**60S ribosomal protein L7a (RPL7A), Felis catus**

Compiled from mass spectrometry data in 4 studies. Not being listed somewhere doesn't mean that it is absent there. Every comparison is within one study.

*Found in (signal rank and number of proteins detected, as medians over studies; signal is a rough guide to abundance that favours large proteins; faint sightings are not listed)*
  oocytes [no. 590 of 3200 (1 study)]
  renal medulla [no. 530 of 2400 (1 study)]
  renal cortex [no. 650 of 2600 (1 study)]
  connective tissue [no. 610 of 1800 (1 study)]
  skeletal muscle [no. 840 of 2100 (1 study)]
  blood serum [no. 980 of 1600 (1 study)]